hemE (Uroporphyrinogen decarboxylase) in Yersinia pestis

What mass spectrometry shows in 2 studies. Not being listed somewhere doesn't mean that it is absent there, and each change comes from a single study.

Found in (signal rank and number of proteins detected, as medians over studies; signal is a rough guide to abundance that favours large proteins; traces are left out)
  cultured cells  rank 370 of 1600 (1 study)

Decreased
  hdfR deletion vs wild type, grown at 21 °C [Yersinia pestis KIM10+ grown in LB broth at 21 °C to mid-exponential phase]: 1.6x (n=5)
  hdfR deletion vs wild type, grown at 37 °C [Yersinia pestis KIM10+ grown in LB broth at 37 °C to mid-exponential phase]: 2.4x (n=5)